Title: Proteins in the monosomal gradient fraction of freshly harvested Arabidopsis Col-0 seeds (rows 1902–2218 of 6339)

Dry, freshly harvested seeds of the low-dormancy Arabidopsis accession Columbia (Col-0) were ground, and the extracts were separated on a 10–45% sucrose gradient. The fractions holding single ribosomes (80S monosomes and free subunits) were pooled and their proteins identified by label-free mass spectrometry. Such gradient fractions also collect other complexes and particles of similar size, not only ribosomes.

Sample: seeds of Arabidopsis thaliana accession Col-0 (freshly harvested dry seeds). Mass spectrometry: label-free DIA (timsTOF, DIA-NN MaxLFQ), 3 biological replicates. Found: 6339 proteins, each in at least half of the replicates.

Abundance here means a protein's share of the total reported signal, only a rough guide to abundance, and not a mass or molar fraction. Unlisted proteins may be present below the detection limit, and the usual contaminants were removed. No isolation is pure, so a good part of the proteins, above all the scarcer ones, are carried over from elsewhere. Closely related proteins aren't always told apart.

• RBCS-2B/RBCS-3B (Ribulose bisphosphate carboxylase small subunit 2B, chloroplastic) — 35 ppm, annotated in: plastid and chloroplast
• BXL6 (Probable beta-D-xylosidase 6) — 35 ppm, annotated in: secreted and extracellular space
• ELD1 (Glycosyltransferase-like KOBITO 1) — 35 ppm, annotated in: secreted and cell wall
• VPS26A/VPS26B (Vacuolar protein sorting-associated protein 26A) — 35 ppm, annotated in: cytoplasm and endosome membrane
• DCD (Bifunctional D-cysteine desulfhydrase/1-aminocyclopropane-1-carboxylate deaminase, mitochondrial) — 35 ppm, annotated in: mitochondrion
• RPN2B (26S proteasome non-ATPase regulatory subunit 1 homolog B) — 35 ppm
• RZ1A (Glycine-rich RNA-binding protein RZ1A) — 35 ppm, annotated in: nucleus and cytoplasm
• At5g03820 (GDSL esterase/lipase At5g03820) — 35 ppm, annotated in: secreted
• VPS29 (Vacuolar protein sorting-associated protein 29) — 35 ppm, annotated in: cytoplasm and endosome membrane
• rpl33 (Large ribosomal subunit protein bL33c) — 34 ppm, annotated in: plastid and chloroplast
• F26K9_250 (Plant invertase/pectin methylesterase inhibitor superfamily protein) — 34 ppm
• At3g12260 (NADH dehydrogenase [ubiquinone] 1 alpha subcomplex subunit 6) — 34 ppm, annotated in: mitochondrion
• OMT1 (Flavone 3'-O-methyltransferase 1) — 34 ppm, annotated in: cytoplasm and nucleus
• HAG2 (Histone acetyltransferase type B catalytic subunit) — 34 ppm, annotated in: nucleus and cytoplasm
• At2g41040 (Uncharacterized methyltransferase At2g41040, chloroplastic) — 34 ppm, annotated in: plastid and chloroplast
• PRF1 (Profilin-1) — 34 ppm, annotated in: cytoplasm and cytoskeleton
• ECH2 (Enoyl-CoA hydratase 2, peroxisomal) — 34 ppm, annotated in: peroxisome
• ENO3 (Cytosolic enolase 3) — 34 ppm, annotated in: cytoplasm and nucleus
• SKS6 (SKU5-similar 6) — 34 ppm
• NTF2B (Nuclear transport factor 2B) — 34 ppm, annotated in: cytoplasm and nucleus
• SELO (Selenoprotein O) — 34 ppm
• At1g09620 (Leucine--tRNA ligase, cytoplasmic) — 34 ppm, annotated in: cytoplasm and cytosol
• At1g27435 (Uncharacterized protein At1g27435/F17L21.30) — 34 ppm
• At4g00090 (AT4g00090/F6N15_8) — 34 ppm
• VCS (Enhancer of mRNA-decapping protein 4) — 34 ppm, annotated in: cytoplasm and p-body
• HPR3 (Glyoxylate/hydroxypyruvate reductase HPR3) — 34 ppm
• ECA3 (Calcium-transporting ATPase 3, endoplasmic reticulum-type) — 34 ppm, annotated in: Golgi and endosome membrane
• DOX1 (Alpha-dioxygenase 1) — 34 ppm, annotated in: lipid droplet
• At3g02740 (Eukaryotic aspartyl protease family protein) — 34 ppm
• At4g27270/FQR1 (Probable NAD(P)H dehydrogenase (quinone) FQR1-like 1) — 34 ppm, annotated in: cell membrane
• MRF3 (MA3 DOMAIN-CONTAINING TRANSLATION REGULATORY FACTOR 3) — 34 ppm, annotated in: nucleus and cytoplasm
• At1g50920 (Nucleolar GTP-binding protein 1) — 34 ppm, annotated in: nucleus and nucleolus
• RLK902 (Probable inactive receptor kinase RLK902) — 34 ppm, annotated in: cell membrane
• SBT5.4 (Subtilisin-like protease SBT5.4) — 34 ppm, annotated in: endoplasmic reticulum and cell membrane
• At5g20655 (Vacuolar membrane protease) — 34 ppm
• At1g21370 (Transmembrane protein) — 34 ppm
• At4g13160 (At4g13160) — 34 ppm
• CYP75B1 (Flavonoid 3'-monooxygenase) — 34 ppm, annotated in: endoplasmic reticulum
• CSN4 (COP9 signalosome complex subunit 4) — 34 ppm, annotated in: cytoplasm and nucleus
• GLU2 (Ferredoxin-dependent glutamate synthase 2, chloroplastic) — 34 ppm, annotated in: plastid and chloroplast
• At4g23560 (Endoglucanase 20) — 34 ppm, annotated in: secreted
• ANN2 (Annexin D2) — 34 ppm, annotated in: cytoplasm and cytosol
• TMN5 (Transmembrane 9 superfamily member 5) — 34 ppm, annotated in: endosome membrane and Golgi
• SYP71 (Syntaxin-71) — 33 ppm, annotated in: membrane
• SKP1A/SKP1B (SKP1-like protein 1A) — 33 ppm, annotated in: nucleus and cytoplasm
• At1g29350 (RNA polymerase II degradation factor-like protein (DUF1296)) — 33 ppm
• FLK (Flowering locus K homology domain) — 33 ppm, annotated in: nucleus and cytoplasm
• GAUT1 (Polygalacturonate 4-alpha-galacturonosyltransferase) — 33 ppm, annotated in: Golgi
• RTNLB3 (Reticulon-like protein B3) — 33 ppm, annotated in: endoplasmic reticulum and vacuole
• GSTF3 (Glutathione S-transferase F3) — 33 ppm, annotated in: cytoplasm and cytosol
• F2A19.140 (AT3g61540/F2A19_140) — 33 ppm
• GSTU24 (Glutathione S-transferase U24) — 33 ppm, annotated in: cytoplasm and cytosol
• At3g58140 (Phenylalanine--tRNA ligase, chloroplastic/mitochondrial) — 33 ppm, annotated in: plastid and chloroplast
• NFD4 (Protein NUCLEAR FUSION DEFECTIVE 4) — 33 ppm, annotated in: membrane
• BOB1 (Protein BOBBER 1) — 33 ppm, annotated in: cytoplasm and cytoplasmic granule
• MOS11 (Protein MODIFIER OF SNC1 11) — 33 ppm, annotated in: nucleus and nucleoplasm
• NRPB10 (DNA-directed RNA polymerases II, IV and V subunit 10) — 33 ppm, annotated in: nucleus
• SDT (Spermidine sinapoyl-CoA acyltransferase) — 33 ppm
• SQS1 (Squalene synthase 1) — 33 ppm, annotated in: endoplasmic reticulum
• EXL4 (Protein EXORDIUM-like 4) — 33 ppm, annotated in: secreted and extracellular space
• DCP2 (mRNA-decapping enzyme subunit 2) — 33 ppm, annotated in: cytoplasm and p-body
• MES8 (Methylesterase 8) — 33 ppm
• CCR1 (Cinnamoyl-CoA reductase 1) — 33 ppm
• RPL15B (Large ribosomal subunit protein eL15y) — 33 ppm
• PEX22 (Peroxisome biogenesis protein 22) — 33 ppm, annotated in: peroxisome
• At2g25280 (AmmeMemoRadiSam system protein B) — 33 ppm
• SMP1 (SEED MATURATION PROTEIN 1) — 33 ppm
• ISPF (2-C-methyl-D-erythritol 2,4-cyclodiphosphate synthase, chloroplastic) — 33 ppm, annotated in: plastid and chloroplast
• P4H10 (Probable prolyl 4-hydroxylase 10) — 33 ppm, annotated in: endoplasmic reticulum
• At3g19990 (E3 ubiquitin-protein ligase) — 33 ppm
• At5g06830 (CDK5RAP3 protein homolog) — 33 ppm
• At4g18810 (NAD(P)-binding Rossmann-fold superfamily protein) — 32 ppm
• ABH1 (Nuclear cap-binding protein subunit 1) — 32 ppm, annotated in: nucleus and cytoplasm
• PYR4 (Dihydroorotase, mitochondrial) — 32 ppm, annotated in: mitochondrion
• At3g11530 (Vacuolar protein sorting 55 (VPS55) family protein) — 32 ppm
• DER1 (Derlin-1) — 32 ppm, annotated in: endoplasmic reticulum
• At4g35360 (At4g35360/F23E12_80) — 32 ppm
• RGLG1 (E3 ubiquitin-protein ligase RGLG1) — 32 ppm, annotated in: cell membrane and nucleus
• LHCB1.3 (Chlorophyll a-b binding protein 1, chloroplastic) — 32 ppm, annotated in: plastid and chloroplast
• CYP71B28 (Cytochrome P450 71B28) — 32 ppm, annotated in: membrane
• PDR2 (Probable manganese-transporting ATPase PDR2) — 32 ppm, annotated in: endoplasmic reticulum
• PAT (Bifunctional aspartate aminotransferase and glutamate/aspartate-prephenate aminotransferase) — 32 ppm, annotated in: plastid and chloroplast
• ITPK1 (Inositol-tetrakisphosphate 1-kinase 1) — 32 ppm
• HMT-2 (Homocysteine S-methyltransferase 2) — 32 ppm
• XERO2 (Dehydrin Xero 2) — 32 ppm
• YKT61 (VAMP-like protein YKT61) — 32 ppm, annotated in: cell membrane
• PETs (Polyprotein of EF-Ts, chloroplastic) — 32 ppm, annotated in: plastid and chloroplast
• At3g18240 (AT3g18240) — 32 ppm
• GLDP2 (Glycine dehydrogenase (decarboxylating) 2, mitochondrial) — 32 ppm, annotated in: mitochondrion
• DDB1B (DNA damage-binding protein 1b) — 32 ppm, annotated in: nucleus
• UXS3 (UDP-glucuronic acid decarboxylase 3) — 32 ppm, annotated in: cytoplasm
• At1g05150 (Uncharacterized TPR repeat-containing protein At1g05150) — 32 ppm
• At4g10430 (TMPIT-like protein) — 32 ppm
• At5g10780 (ER membrane protein complex subunit 4) — 32 ppm
• At3g07010 (Probable pectate lyase 8) — 32 ppm
• MVD2/MVD1 (Diphosphomevalonate decarboxylase MVD2, peroxisomal) — 32 ppm, annotated in: peroxisome
• IMPA4 (Importin subunit alpha-4) — 32 ppm, annotated in: nucleus
• NIG (At4g13350) — 32 ppm
• psbD (Photosystem II D2 protein) — 32 ppm, found in 2 of 3, annotated in: plastid and chloroplast
• At1g76590 (At1g76590) — 32 ppm
• RFC1 (Replication factor C subunit 1) — 32 ppm, annotated in: nucleus
• MDAR2 (Monodehydroascorbate reductase 2) — 32 ppm, annotated in: cytoplasm
• DL3665C (Glycosyltransferase) — 31 ppm
• At4g39280 (Phenylalanine--tRNA ligase alpha subunit, cytoplasmic) — 31 ppm, annotated in: cytoplasm and cytosol
• ENT1 (Equilibrative nucleotide transporter 1) — 31 ppm, annotated in: vacuole
• RABA1D (Ras-related protein RABA1d) — 31 ppm, annotated in: early endosome membrane and Golgi
• At1g19430 (Probable methyltransferase PMT28) — 31 ppm, annotated in: Golgi
• KING1 (SNF1-related protein kinase regulatory subunit gamma-1) — 31 ppm, annotated in: mitochondrion
• CBF5 (H/ACA ribonucleoprotein complex subunit 4) — 31 ppm, annotated in: nucleus and nucleolus
• PNSL5 (Photosynthetic NDH subunit of lumenal location 5, chloroplastic) — 31 ppm, annotated in: plastid and chloroplast
• GSTZ1 (Glutathione S-transferase Z1) — 31 ppm, annotated in: cytoplasm and cytosol
• AXS2/AXS1 (UDP-D-apiose/UDP-D-xylose synthase 2) — 31 ppm, annotated in: cytoplasm
• ARFC1 (ADP-ribosylation factor C1) — 31 ppm
• PIP1.4 (Probable aquaporin PIP1-4) — 31 ppm, annotated in: cell membrane
• At4g36210 (Transmembrane/coiled-coil protein (DUF726)) — 31 ppm
• At1g09870 (Multiple inositol polyphosphate phosphatase 1) — 31 ppm
• U2A' (U2 small nuclear ribonucleoprotein A') — 31 ppm, annotated in: nucleus
• ARP4 (Actin-related protein 4) — 31 ppm, annotated in: nucleus and cytoplasm
• ACT5/ACT2/ACT8 (Putative actin-5) — 31 ppm, annotated in: cytoplasm and cytoskeleton
• rps5 (Small ribosomal subunit protein uS5c) — 31 ppm, annotated in: plastid and chloroplast
• At1g74260 (Probable phosphoribosylformylglycinamidine synthase, chloroplastic/mitochondrial) — 31 ppm, annotated in: plastid and chloroplast
• MUR4 (UDP-arabinose 4-epimerase 1) — 31 ppm, annotated in: Golgi
• NRP2/NRP1 (NAP1-related protein 2) — 31 ppm, annotated in: cytoplasm and nucleus
• RE (Protein RETICULATA, chloroplastic) — 31 ppm, annotated in: plastid and chloroplast
• At1g19130 (RmlC-like jelly roll fold protein) — 31 ppm
• At1g26690 (Transmembrane emp24 domain-containing protein p24delta9) — 31 ppm, annotated in: endoplasmic reticulum and Golgi
• At3g22280 (Endoplasmic reticulum vesicle transporter protein) — 31 ppm
• LRX4 (Leucine-rich repeat extensin-like protein 4) — 31 ppm, annotated in: secreted and cell wall
• At1g63810 (Nucleolar protein) — 31 ppm
• DDI1 (Protein DNA-DAMAGE INDUCIBLE 1) — 31 ppm, annotated in: cytoplasm and cytosol
• ATSEC23F (Protein transport protein SEC23) — 31 ppm
• SPS3 (Probable sucrose-phosphate synthase 3) — 31 ppm
• HRF1 (HRF1 protein) — 31 ppm
• CSE (Caffeoylshikimate esterase) — 31 ppm, annotated in: cell membrane
• At1g14170 (F7A19.25 protein) — 31 ppm
• At4g32130 (ER membrane protein complex subunit 7 homolog) — 31 ppm, annotated in: membrane
• G6PD6 (Glucose-6-phosphate 1-dehydrogenase 6, cytoplasmic) — 31 ppm, annotated in: cytoplasm and cytosol
• At3g02770 (Putative 4-hydroxy-4-methyl-2-oxoglutarate aldolase 1) — 31 ppm
• SAL1 (3'(2'),5'-bisphosphate nucleotidase 1) — 31 ppm
• BGAL8 (Beta-galactosidase 8) — 31 ppm, annotated in: secreted and extracellular space
• NTF2A (Nuclear transport factor 2A) — 30 ppm, annotated in: cytoplasm and nucleus
• VPS35C (Vacuolar protein sorting-associated protein 35C) — 30 ppm, annotated in: cytoplasm and endosome membrane
• At3g45090/At5g60760 (P-loop NTPase domain-containing protein LPA1 homolog 2) — 30 ppm
• At3g05180 (GDSL esterase/lipase At3g05180) — 30 ppm, annotated in: secreted
• ACBP1 (Acyl-CoA-binding domain-containing protein 1) — 30 ppm, annotated in: cell membrane and secreted
• At5g67290 (FAD-dependent oxidoreductase family protein) — 30 ppm
• RNP1 (Heterogeneous nuclear ribonucleoprotein 1) — 30 ppm, annotated in: nucleus and cytoplasm
• At4g16800 (Probable enoyl-CoA hydratase 2, mitochondrial) — 30 ppm, annotated in: mitochondrion
• LUC7RL (Arginine-aspartate-rich RNA binding protein-like) — 30 ppm, found in 2 of 3
• HIR2 (Hypersensitive-induced response protein 2) — 30 ppm, annotated in: cell membrane
• HMT3 (Homocysteine S-methyltransferase 3) — 30 ppm
• At3g19340 (Aminopeptidase (DUF3754)) — 30 ppm
• MES4 (Methylesterase 4) — 30 ppm
• CSN1 (COP9 signalosome complex subunit 1) — 30 ppm, annotated in: cytoplasm and nucleus
• RFC2 (Replication factor C subunit 2) — 30 ppm, annotated in: nucleus
• BRN1 (RNA-binding protein BRN1) — 30 ppm, annotated in: cytoplasm
• DER2.2 (Derlin-2.2) — 30 ppm, annotated in: endoplasmic reticulum
• At1g01180 (S-adenosyl-L-methionine-dependent methyltransferases superfamily protein) — 30 ppm
• PAE10/PAE12 (Pectin acetylesterase 10) — 30 ppm, found in 2 of 3, annotated in: secreted and cell wall
• GRXS17 (Monothiol glutaredoxin-S17) — 30 ppm, annotated in: cytoplasm
• At5g37475 (Eukaryotic translation initiation factor 3 subunit J) — 30 ppm
• GSH2 (Glutathione synthetase, chloroplastic) — 30 ppm, annotated in: plastid and chloroplast
• At3g11320 (Probable sugar phosphate/phosphate translocator At3g11320) — 30 ppm, annotated in: membrane
• At1g21680 (DPP6 N-terminal domain-like protein) — 30 ppm
• CXE8 (Probable carboxylesterase 8) — 30 ppm
• BXL7 (Probable beta-D-xylosidase 7) — 30 ppm, annotated in: secreted and extracellular space
• HOP3 (Hsp70-Hsp90 organizing protein 3) — 30 ppm, annotated in: cytoplasm and nucleus
• GAMMACAL1/GAMMACAL2 (Gamma carbonic anhydrase-like 1, mitochondrial) — 30 ppm, annotated in: mitochondrion
• NTR2 (Thioredoxin reductase 2) — 30 ppm, annotated in: cytoplasm and mitochondrion
• F22G10.8 (At1g53640/F22G10.8) — 30 ppm
• CPEFG (Elongation factor G, chloroplastic) — 30 ppm, annotated in: plastid and chloroplast
• CCH (Copper transport protein CCH) — 30 ppm
• CBSX3 (CBS domain-containing protein CBSX3, mitochondrial) — 30 ppm, found in 2 of 3, annotated in: mitochondrion
• HIPP26 (Heavy metal-associated isoprenylated plant protein 26) — 30 ppm, annotated in: nucleus and cell membrane
• At1g29470 (Probable methyltransferase PMT24) — 30 ppm, annotated in: Golgi
• RBCS-1B (Ribulose bisphosphate carboxylase small subunit 1B, chloroplastic) — 30 ppm, found in 2 of 3, annotated in: plastid and chloroplast
• GBPL3 (Guanylate-binding family protein) — 30 ppm
• At5g11900 (Translation machinery-associated protein 22) — 30 ppm
• At4g01210 (Glycosyl transferase family 1 protein) — 30 ppm
• DWF5 (7-dehydrocholesterol reductase) — 30 ppm, annotated in: endoplasmic reticulum
• BGAL2 (Beta-galactosidase 2) — 30 ppm, annotated in: secreted and extracellular space
• TIC22 (Protein TIC 22, chloroplastic) — 30 ppm, annotated in: plastid and chloroplast
• GLIP6 (GDSL esterase/lipase 6) — 30 ppm, annotated in: secreted
• GAUT10 (Probable galacturonosyltransferase 10) — 29 ppm, annotated in: Golgi
• PHOS34 (Universal stress protein PHOS34) — 29 ppm, annotated in: plastid and chloroplast
• CUL4 (Cullin-4) — 29 ppm, annotated in: nucleus
• At2g20280 (Zinc finger CCCH domain-containing protein 21) — 29 ppm
• MAH20.10 (Ribosomal RNA small subunit methyltransferase J) — 29 ppm
• CLPP5 (ATP-dependent Clp protease proteolytic subunit 5, chloroplastic) — 29 ppm, annotated in: plastid and chloroplast
• At1g78780 (Pathogenesis-related family protein) — 29 ppm
• ABCF4 (ABC transporter F family member 4) — 29 ppm
• At4g01130 (GDSL esterase/lipase At4g01130) — 29 ppm, annotated in: secreted
• GLT1 (Glutamate synthase 1 [NADH], chloroplastic) — 29 ppm, annotated in: plastid and chloroplast
• U2B'' (U2 small nuclear ribonucleoprotein B'') — 29 ppm, annotated in: nucleus and cajal body
• dl3250c (AT4g14420/dl3250c) — 29 ppm
• At1g23750 (F5O8.30 protein) — 29 ppm
• XXT5 (Probable xyloglucan 6-xylosyltransferase 5) — 29 ppm, annotated in: Golgi
• STR16 (Thiosulfate sulfurtransferase 16, chloroplastic) — 29 ppm, annotated in: plastid and chloroplast
• At4g18030 (Probable methyltransferase PMT14) — 29 ppm, annotated in: Golgi
• At4g29490 (Xaa-Pro dipeptidase) — 29 ppm
• TPS6 (Alpha,alpha-trehalose-phosphate synthase [UDP-forming] 6) — 29 ppm
• EXO84C (Exocyst complex component EXO84C) — 29 ppm
• At4g09670 (Uncharacterized oxidoreductase At4g09670) — 29 ppm
• ZEU1 (Thymidylate kinase) — 29 ppm, annotated in: mitochondrion and cytoplasm
• TBL16 (Protein trichome birefringence-like 16) — 29 ppm, annotated in: membrane
• UGT74F1/UGT74F2 (Flavonol 7-O-beta-glucosyltransferase UGT74F1) — 29 ppm
• ECR1 (NEDD8-activating enzyme E1 catalytic subunit) — 29 ppm, annotated in: nucleus
• At2g17340 (Damage-control phosphatase At2g17340) — 29 ppm
• At1g64650 (Molybdate-anion transporter) — 29 ppm
• AT5G42660.1 (AT5g42660/MJB21_3) — 29 ppm
• PRS5 (Ribose-phosphate pyrophosphokinase 5, chloroplastic) — 29 ppm, annotated in: plastid and chloroplast
• At1g09490 (At1g09490/F14J9_15) — 29 ppm
• EMB2765 (P-loop containing nucleoside triphosphate hydrolases superfamily protein) — 29 ppm
• HSP15.7 (15.7 kDa heat shock protein, peroxisomal) — 29 ppm, annotated in: peroxisome
• At3g01520 (Universal stress protein A-like protein) — 29 ppm
• clpP1 (Chloroplastic ATP-dependent Clp protease proteolytic subunit 1) — 29 ppm, annotated in: plastid and chloroplast
• FPS2 (Farnesyl pyrophosphate synthase 2) — 29 ppm, annotated in: cytoplasm
• QUA2 (Probable pectin methyltransferase QUA2) — 29 ppm, annotated in: Golgi
• ACP2/ACP3 (Acyl carrier protein 2, chloroplastic) — 29 ppm, found in 2 of 3, annotated in: plastid and chloroplast
• DL4070W (Uncharacterized protein) — 29 ppm
• SEC6 (Exocyst complex component SEC6) — 29 ppm, annotated in: cytoplasm and cytosol
• At4g01410 (At4g01410) — 29 ppm
• SFR2 (Galactolipid galactosyltransferase SFR2, chloroplastic) — 29 ppm, annotated in: plastid and chloroplast
• P5CSB (Delta-1-pyrroline-5-carboxylate synthase B) — 29 ppm
• CSN3 (COP9 signalosome complex subunit 3) — 29 ppm, annotated in: cytoplasm and nucleus
• ACBP2 (Acyl-CoA-binding domain-containing protein 2) — 29 ppm, annotated in: cell membrane and endoplasmic reticulum
• CHY1 (3-hydroxyisobutyryl-CoA hydrolase 1) — 29 ppm, annotated in: peroxisome
• DHQS (3-dehydroquinate synthase, chloroplastic) — 29 ppm, annotated in: plastid and chloroplast
• DEGP8 (Protease Do-like 8, chloroplastic) — 28 ppm, annotated in: plastid and chloroplast
• GPAT9 (Glycerol-3-phosphate acyltransferase 9) — 28 ppm, annotated in: endoplasmic reticulum
• TKPR2 (Tetraketide alpha-pyrone reductase 2) — 28 ppm, annotated in: cytoplasm
• PSAE1 (Photosystem I reaction center subunit IV A, chloroplastic) — 28 ppm, annotated in: plastid and chloroplast
• SCPL25 (Serine carboxypeptidase-like 25) — 28 ppm, annotated in: secreted
• NUP1 (Nuclear pore complex protein NUP1) — 28 ppm, annotated in: nucleus and nuclear pore complex
• GOLS2 (Galactinol synthase 2) — 28 ppm, annotated in: cytoplasm
• At2g18340 (Late embryogenesis abundant domain-containing protein / LEA domain-containing protein) — 28 ppm
• CYCLASE2 (Cyclase-like protein 2) — 28 ppm, annotated in: secreted and extracellular space
• FTSZ1 (Cell division protein FtsZ homolog 1, chloroplastic) — 28 ppm, annotated in: plastid and chloroplast
• At1g60730 (Probable aldo-keto reductase 5) — 28 ppm
• BIG2 (Brefeldin A-inhibited guanine nucleotide-exchange protein 2) — 28 ppm, annotated in: cytoplasm and cytosol
• DSK2A (Ubiquitin domain-containing protein DSK2a) — 28 ppm, annotated in: nucleus and cytoplasm
• At3g46220 (E3 UFM1-protein ligase 1 homolog) — 28 ppm
• PILS6 (Protein PIN-LIKES 6) — 28 ppm, annotated in: endoplasmic reticulum
• MNA5.1 (LMBR1-like membrane protein) — 28 ppm
• PFP-ALPHA1 (Pyrophosphate--fructose 6-phosphate 1-phosphotransferase subunit alpha 1) — 28 ppm, annotated in: cytoplasm
• NHL3 (NDR1/HIN1-like protein 3) — 28 ppm, annotated in: cell membrane
• T32B20.g (Tetratricopeptide repeat (TPR)-like superfamily protein) — 28 ppm
• EMB2742 (CTP synthase) — 28 ppm
• At4g18465 (Probable pre-mRNA-splicing factor ATP-dependent RNA helicase DEAH9) — 28 ppm
• LCB1 (Long chain base biosynthesis protein 1) — 28 ppm, annotated in: endoplasmic reticulum
• At1g26750 (Small ribosomal subunit protein mS23) — 28 ppm
• At3g07030 (Alba DNA/RNA-binding protein) — 28 ppm
• At2g34840/At1g30630 (Coatomer subunit epsilon-2) — 28 ppm, annotated in: cytoplasm and Golgi
• NDC1 (Alternative NAD(P)H-ubiquinone oxidoreductase C1, chloroplastic/mitochondrial) — 28 ppm, annotated in: mitochondrion and plastid
• CXE12 (Probable carboxylesterase 12) — 28 ppm
• FER (Receptor-like protein kinase FERONIA) — 28 ppm, annotated in: cell membrane
• OFUT30 (O-fucosyltransferase 30) — 28 ppm, annotated in: membrane
• MNS1 (Mannosyl-oligosaccharide 1,2-alpha-mannosidase MNS1) — 28 ppm, annotated in: Golgi
• NCBP (Eukaryotic translation initiation factor NCBP) — 28 ppm
• At3g11620 (Alpha/beta-Hydrolases superfamily protein) — 28 ppm
• RANGAP1 (RAN GTPase-activating protein 1) — 28 ppm, annotated in: cytoplasm and nucleus
• TOM40-1 (Mitochondrial import receptor subunit TOM40-1) — 28 ppm, annotated in: mitochondrion
• DXR (1-deoxy-D-xylulose 5-phosphate reductoisomerase, chloroplastic) — 28 ppm, annotated in: plastid and chloroplast
• At5g03180 (RING/U-box superfamily protein) — 28 ppm
• PCBER1 (Phenylcoumaran benzylic ether reductase 1) — 28 ppm
• VPS53 (Vacuolar protein sorting-associated protein 53 A) — 28 ppm, annotated in: cytoplasm and Golgi
• SSU3 (3-isopropylmalate dehydratase small subunit 3) — 28 ppm, found in 2 of 3, annotated in: plastid and chloroplast
• SRP19 (Signal recognition particle 19 kDa protein) — 28 ppm, annotated in: cytoplasm and nucleus
• At5g14540 (AT5G14540 protein) — 28 ppm
• At4g39420 (Spatacsin carboxy-terminus protein) — 28 ppm
• At1g77260 (Probable methyltransferase PMT10) — 28 ppm, annotated in: Golgi
• SGT1B (Protein SGT1 homolog B) — 28 ppm, annotated in: cytoplasm and nucleus
• MS2 (5-methyltetrahydropteroyltriglutamate--homocysteine methyltransferase 2) — 28 ppm, annotated in: cytoplasm and cytosol
• P58IPK (DnaJ protein P58IPK homolog) — 28 ppm, annotated in: endoplasmic reticulum
• PRP19B (Pre-mRNA-processing factor 19 homolog 2) — 28 ppm, annotated in: nucleus
• DRP3B (Dynamin-related protein 3B) — 28 ppm, annotated in: mitochondrion and peroxisome
• At5g08300 (Succinate--CoA ligase [ADP-forming] subunit alpha-1, mitochondrial) — 28 ppm, annotated in: mitochondrion
• DAAT (D-amino-acid transaminase, chloroplastic) — 28 ppm, annotated in: plastid and chloroplast
• BLP1 (Is a member of the PF|00364 Biotin-requiring enzymes family) — 28 ppm
• At1g51540 (At1g51540) — 27 ppm
• At3g05230 (Signal peptidase complex subunit 3A) — 27 ppm, annotated in: endoplasmic reticulum
• TASH3 (SH3 domain-containing protein) — 27 ppm
• FUT13 (Alpha-(1,4)-fucosyltransferase) — 27 ppm, annotated in: Golgi
• At3g04560 (F7O18.3 protein) — 27 ppm, found in 2 of 3
• At5g16150 (Plastidic glucose transporter 4) — 27 ppm, annotated in: plastid and chloroplast
• TBL23 (Protein trichome birefringence-like 23) — 27 ppm, annotated in: membrane
• RABE1A/RABE1C/RABE1E (Ras-related protein RABE1a) — 27 ppm, found in 2 of 3, annotated in: Golgi and cell membrane
• UCRY (Cytochrome b-c1 complex subunit 10, mitochondrial) — 27 ppm, annotated in: mitochondrion
• T18D12_110 (Initiation factor 4F subunit (DUF1350)) — 27 ppm
• At1g65270 (ER membrane protein complex subunit 10) — 27 ppm
• PIP1-2 (Aquaporin PIP1-2) — 27 ppm, annotated in: cell membrane
• ABCF3 (ABC transporter F family member 3) — 27 ppm
• F6I1.13 (Small ribosomal subunit protein mS29) — 27 ppm
• ACT4 (Actin-4) — 27 ppm, found in 2 of 3, annotated in: cytoplasm and cytoskeleton
• IAR4 (Pyruvate dehydrogenase E1 component subunit alpha-2, mitochondrial) — 27 ppm, annotated in: mitochondrion
• MFB13.23 (Leucine-rich repeat (LRR) family protein) — 27 ppm
• PUR7 (Phosphoribosylaminoimidazole-succinocarboxamide synthase, chloroplastic) — 27 ppm, annotated in: plastid and chloroplast
• At4g28100 (Uncharacterized GPI-anchored protein At4g28100) — 27 ppm, annotated in: cell membrane
• TSB1/TSB2 (Tryptophan synthase beta chain 1, chloroplastic) — 27 ppm, annotated in: plastid and chloroplast
• At5g15610 (Eukaryotic translation initiation factor 3 subunit M) — 27 ppm
• EMB1144 (Chorismate synthase, chloroplastic) — 27 ppm, annotated in: plastid and chloroplast
• ATALBA2 (Alba DNA/RNA-binding protein) — 27 ppm
• NPF2.13 (Protein NRT1/ PTR FAMILY 2.13) — 27 ppm, found in 2 of 3, annotated in: cell membrane
• OEP24B (Outer envelope pore protein 24B, chloroplastic) — 27 ppm, annotated in: plastid and etioplast membrane
• NRPB1 (DNA-directed RNA polymerase II subunit RPB1) — 27 ppm, annotated in: nucleus
• SIA2 (Sialyltransferase-like protein 2) — 27 ppm, annotated in: Golgi
• ISS1 (Aromatic aminotransferase ISS1) — 27 ppm, annotated in: cytoplasm
• F8D20.260 (At4g35750) — 27 ppm
• HEN2 (DExH-box ATP-dependent RNA helicase DExH10) — 27 ppm, annotated in: nucleus and nucleoplasm
• ARP7 (Actin-related protein 7) — 27 ppm, annotated in: nucleus and cytoplasm
• SSL4 (Protein STRICTOSIDINE SYNTHASE-LIKE 4) — 27 ppm, annotated in: vacuole
• MXC9.22 (AT5g12260/MXC9_22) — 27 ppm
• psaB (Photosystem I P700 chlorophyll a apoprotein A2) — 27 ppm, annotated in: plastid and chloroplast
• At2g47780 (REF/SRPP-like protein At2g47780) — 27 ppm
• ENODL13 (Early nodulin-like protein 13) — 27 ppm, annotated in: cell membrane
• GALS1 (Galactan beta-1,4-galactosyltransferase GALS1) — 27 ppm, annotated in: Golgi
• GLXI-LIKE (At2g32090/F22D22.16) — 27 ppm